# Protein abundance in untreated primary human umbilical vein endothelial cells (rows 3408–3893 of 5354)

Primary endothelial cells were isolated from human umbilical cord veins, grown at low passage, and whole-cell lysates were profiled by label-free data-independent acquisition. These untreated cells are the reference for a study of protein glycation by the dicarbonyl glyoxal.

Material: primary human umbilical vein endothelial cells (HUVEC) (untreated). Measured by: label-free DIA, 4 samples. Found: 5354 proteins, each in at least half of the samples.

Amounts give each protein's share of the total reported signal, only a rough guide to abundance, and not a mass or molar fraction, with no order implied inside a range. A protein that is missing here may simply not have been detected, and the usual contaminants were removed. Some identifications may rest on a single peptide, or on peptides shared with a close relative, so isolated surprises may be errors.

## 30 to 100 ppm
ABCC4; ABRAXAS1; ADA; ALG1; ARHGEF28; ARSB; ATP6V0D2; ATRX; BACC1; BCAR1; BLOC1S6; BRD3; CALHM5; CC2D1A; CD2BP2; CDC42EP2; CFDP1; CLDN5; CMIP.
CRIM1; CSRP2; CST3; CTPS2; CWF19L1; CYP20A1; CYRIA; DCPS; DDI2; DDX31; DDX50; ESYT2; FBXO22; FKBP14; FKBP15; FLYWCH2; FSTL1; GGA1; GGCX.
GNPDA2; GOLGA3; GPD1L; GPX7; GRIPAP1; GTF2F1; HGH1; HIGD2A; HIKESHI; HNRNPLL; HTRA2; IGBP1; ITGB4; ITM2B; KIF1C; LIMS3/LIMS4; LIN7C; LYAR; MBD3.
MCMBP; MEST; MGAT1; MINPP1; MKI67; MRPL48; MRPL55; MRPS17; NCAPD2; NISCH; NOL11; NPTN; NUDT2; OSBPL9; PAXX; PDE3A; PDE6D; PDP1; PIGN.
PISD; PLSCR3; PPP6C; PRKACB; QSOX2; RAP2C; RCL1; RETREG3; RFC1; RFC3; RFLNA; RGL2; RIF1; RIN2; RNF20; RTL8C; RYR2; S1PR1; SCO2.
SCRN1; SHPK; SLC19A1; SLC25A10; SLC33A1; SMC6; SMPD4; SPATS2; SRGAP2; STRN4; STX6; STXBP2; TBC1D4; TBK1; TOR1B; TPRKB; TRAPPC8; TUSC3; TXNL4A.
UCK2; UTP3; VKORC1L1; WDR11; XPO4; YIPF2; YTHDC1; ZFYVE1.

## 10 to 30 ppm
AATF; ABHD11; ACACA; ACADSB; ACVRL1; ADAM15; ADGRG6; ADIRF; AGGF1; AGL; AHCYL1; AIF1L; AKAP8; AKT1S1; AP1S2; APCS; APIP; APPL1; ARFGEF1; ARHGEF6; ARID1A; ARMC9; ASCC2; ASS1; ATG7; ATP6V0C; ATXN2; AUP1.
AVEN; AXL; B4GALT1; BABAM1; BCL2L1; BET1; BMP2K; BRD4; BRI3BP; CASP10; CASP4; CCDC134; CCDC43; CCNDBP1; CCNK; CCP110; CDC23; CDC26; CDK4; CDK5; CERS6; CHD9; CHMP6; CLN3; CNOT11; CNPY4; COL12A1; COL4A1.
COL6A5; COMMD2; CREG1; CRELD2; CRNKL1; CRYZL1; CSNK1D; CSTF2T; CTR9; CTSS; CUL4A; CYB5A; CYFIP2; CYLC1; CYP51A1; DAPK3; DCAF7; DCUN1D1; DDX20; DDX52; DERL2; DFFA; DHX37; DLG1; DLGAP4; DMAC1; DNAJB12; DOCK4.
DVL2; DYM; EIF4E2; ELOVL5; EMC8; EML3; EML4; EPHB4; ERBB2; ERGIC2; ERGIC3; ERI1; ETFDH; EXD2; EXOC6; EXOSC1; EXOSC5; EXOSC8; F2R; FADS3; FHIP2B; FLRT2; FNTB; FOCAD; FRG1; FRMD4A; FXN; GAK.
GALNS; GATAD2A; GID8; GIPC2; GLIPR2; GLT8D1; GMPR; GNB4; GOLGA2; GRWD1; GSTT1; GSTT2B; GTF2B; GTPBP10; GUSB; H6PD; HHIP; HLA-B; HLA-C; HPF1; IAH1; IER3IP1; IL4I1; INPP1; INPPL1; IPO11; IPO8; ISCU.
ITPRID2; JCAD; KANK1; KANK3; KAT7; KDELR1; KDM3B; KDSR; KIF2C; KIF4A; LARP4; LARP7; LEO1; LGALS8; LIG1; LIG3; LIMD2; LRSAM1; LYRM2; MAIP1; MAPK14; MARCHF5; MBNL2; MCAT; MCCC1; MCRIP1; MED8; MEPCE.
MFAP1; MFN2; MFSD1; MGRN1; MICOS10; MICOS13; MLLT11; MMP2; MOSPD2; MPG; MPZL1; MRPL14; MRPL27; MRPS10; MRPS33; MSRA; MSRB3; MSTO1; MT-CO1; MTA1; MTOR; MVB12A; MYD88; MYL12A; MYO5B; NAA40; NACC1; NAGLU.
NDUFA3; NDUFAF3; NDUFB1; NEDD4L; NELFA; NIT1; NOP9; NOX5; NT5DC1; NUDT1; NUDT9; NUFIP2; OCRL; OPTN; ORMDL3; OSBPL11; PCCB; PCID2; PCM1; PDHX; PHLDB2; PIGU; PIK3C2A; PIP4P1; PLA2G15; PLA2G4A; PLGRKT; PLXNA2.
PNPLA6; POLR1B; POLR1G; POLR2L; PPAT; PPIF; PPIL2; PPM1B; PPOX; PPP1R2; PPP4R2; PREB; PRKAA1; PRKCB; PRKD1; PRKD2; PRPF38A; PRPF40B; PRXL2B; PSEN1; PTGFRN; PTP4A2; PTPMT1; PTPN14; PUDP; PUM1; PURA; PYGL.
QTRT1; RAB12; RAB34; RABEP2; RABGGTA; RABGGTB; RAF1; RANBP17; RANBP6; RBFOX2; RBM15; RBM22; RBM26; RBM28; RBM34; RDH13; RDH14; REPS1; RIGI; RNMT; RPL22L1; RPRD1A; RPS6KA3; RRP8; RSF1; RWDD1; SCAMP2; SCARA3.
SCN8A; SCOC; SDF2L1; SDF4; SEC22A; SEH1L; SGTB; SH3BGRL2; SHC1; SIGMAR1; SLC12A6; SLC27A4; SLC30A9; SLC35E1; SLC38A2; SLC44A1; SMAD2; SMARCA2; SMARCD2; SMIM12; SMN1; SOAT1; SPAG7; SPG21; SPPL2A; SRPK1; ST6GAL1; STAG2.
STRN3; STX4; STX5; STX8; STXBP1; SUGP2; SULT1A3/SULT1A4; SUMF1; SUPT6H; TACSTD2; TAP1; TARS2; TBCC; TCF25; THOC5; THOC7; TK1; TMEM184B; TMEM192; TMEM256; TMEM41A; TMEM70; TMEM87A; TOR4A; TP53I11; TRAM2; TRMT1; TRNT1.
TSR2; TUBGCP3; UBA7; UBAP2; UBE2G2; UBE2J1; UBE4A; UBE4B; UBQLN2; UQCC1; UQCC2; UTP4; VCAN; VPS16; VPS33B; VRK2; WASH3P/WASH2P; WDR33; WDR75; XAB2; YY1; ZC3H4; ZC3HC1; ZDHHC13; ZGRF1; ZMYND8; ZNF598; ZNRD2.